## Dcaf8 DDB1- and CUL4-associated factor 8, Rattus norvegicus [Q5U2M6]

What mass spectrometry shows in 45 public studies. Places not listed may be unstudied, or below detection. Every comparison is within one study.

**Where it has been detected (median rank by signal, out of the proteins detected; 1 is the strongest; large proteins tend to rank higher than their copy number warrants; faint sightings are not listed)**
cardiomyocytes — rank 1300 of 5500 (1 study)
PC12 cells — rank 1000 of 2900 (2 studies, 860 to 1200)
spermatocytes — rank 1400 of 4300 (1 study)
spermatids — rank 1500 of 4200 (1 study)
astrocytes — rank 1500 of 3700 (1 study)
RCS cells — rank 1700 of 3400 (1 study)
INS-1 832/13 cells — rank 1800 of 3200 (1 study)
Sertoli cells — rank 2100 of 4400 (1 study)
atrial cardiomyocytes — rank 2100 of 4400 (1 study)
liver — rank 2000 of 3500 (9 studies, middle half 1600 to 2200)
right atrium — rank 2600 of 5700 (1 study)
testis — rank 1900 of 2900 (3 studies, 1700 to 2200)
heart primordium — rank 3100 of 7200 (1 study)
skeletal muscle — rank 2100 of 3400 (1 study)
submandibular gland — rank 2500 of 4700 (1 study)
left ventricle — rank 2700 of 5400 (1 study)
left atrium — rank 2800 of 5600 (1 study)
bone marrow mesenchymal stromal cells — rank 3100 of 7300 (1 study)
right ventricle — rank 2700 of 5300 (1 study)
heart — rank 2600 of 4600 (5 studies, 2100 to 3300)
thymus — rank 2400 of 3800 (1 study)
lung — rank 3400 of 7600 (2 studies, 3200 to 3600)
primitive heart tube — rank 3400 of 7100 (1 study)
NR8383 cells — rank 3200 of 6000 (1 study)
heart left ventricle — rank 2600 of 3900 (1 study)
INS-1 cells — rank 3000 of 5000 (1 study)
medial prefrontal cortex — rank 2900 of 4500 (1 study)
kidney — rank 3900 of 7300 (3 studies, 3400 to 4400)
neurointermediate lobe of pituitary — rank 3900 of 7400 (2 studies, 3900 to 4000)
frontal cortex — rank 3300 of 4800 (1 study)
cultured neuronal cells — rank 3900 of 6300 (1 study)
kidney tubules — rank 3800 of 5900 (1 study)
hippocampus — rank 4900 of 8500 (2 studies, 4600 to 5200)
glomerulus — rank 4300 of 6200 (1 study)
INS-1E cells — rank 5700 of 10000 (1 study)

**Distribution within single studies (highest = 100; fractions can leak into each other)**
testis 100, skeletal muscle 83, lung 49, kidney 45

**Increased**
7-day myotubes vs undifferentiated myoblasts [membrane-enriched fraction of rat L6 myoblast cell line differentiated into myotubes]: 1.5x (n=3)

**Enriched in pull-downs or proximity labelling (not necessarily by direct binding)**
PDE3A1-mCherry pull-down vs mCherry alone [RFP-Trap pull-downs from neonatal rat ventricular myocytes]: quantified only in PDE3A1 bait (n=3)

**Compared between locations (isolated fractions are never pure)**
membrane fraction vs total lysate [Rattus norvegicus INS-1E cells]: 2.4x lower (n=3)
leg muscle vs kidney [Rattus norvegicus]: 1.9x higher (n=4)
testis vs kidney [Rattus norvegicus]: 2.2x higher (n=4)

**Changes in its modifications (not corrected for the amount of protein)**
S124 phosphorylation (Q5U2M6): TPA vs untreated [differentiated rat L6 myotubes]: 3.5x lower (n=3)